# Plasmodium falciparum Uncharacterized protein (PF3D7_1314100)

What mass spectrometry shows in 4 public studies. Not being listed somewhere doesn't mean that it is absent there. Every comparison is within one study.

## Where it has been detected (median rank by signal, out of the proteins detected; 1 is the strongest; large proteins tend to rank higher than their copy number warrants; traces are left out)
asexual blood stage (Plasmodium falciparum with Homo sapiens)	no. 1400 of 5900 (1 study)
stage V gametocytes	no. 900 of 2300 (1 study)
cultured cells	no. 1700 of 3800 (2 studies, 1700 to 1800)
gametocytes	no. 2900 of 4300 (1 study)